mog Molybdopterin adenylyltransferase in Escherichia coli

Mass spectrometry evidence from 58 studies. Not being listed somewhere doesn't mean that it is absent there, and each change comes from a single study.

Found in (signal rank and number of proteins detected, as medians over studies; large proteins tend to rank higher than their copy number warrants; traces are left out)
biofilm  #690 of 2100 (2 studies, 380 to 1000)
cultured cells (Escherichia coli with Escherichia phage hildybeyeler)  #790 of 2400 (1 study)
cultured cells (Escherichia coli with Escherichia virus T7)  #860 of 2700 (1 study)
cultured cells  #750 of 1800 (53 studies, middle half 550 to 900)
adhered cells  #550 of 950 (1 study)
cultured cells (Escherichia coli with Eggerthella lenta)  #830 of 1300 (1 study)

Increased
PDMS 1:80 vs PDMS 1:5 surface, in Escherichia coli K-12 cells adhered for 3 h to polydimethylsiloxane (PDMS) surfaces: 2.9-fold (n=4)
glucose plus casamino acids vs glucose only, wild type, in Escherichia coli BW25113 cells grown in M9 minimal medium: 2-fold (n=3)
glucose plus casamino acids vs glucose only, strain LY177, in Escherichia coli cells grown in M9 minimal medium: 1.6-fold (n=3)

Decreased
fur ryhB double deletion vs wild type, anaerobic growth, in uropathogenic Escherichia coli CFT073 cells grown in MOPS glucose minimal medium: 1.7-fold (n=3)
aerobic vs anaerobic growth, wild type, in Escherichia coli K-12 MG1655 cells grown in MOPS glucose minimal medium: 1.7-fold (n=3)

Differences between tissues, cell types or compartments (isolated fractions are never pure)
outer membrane vesicles vs parent whole bacteria, in Escherichia coli cultured cells: 15-fold lower (n=3)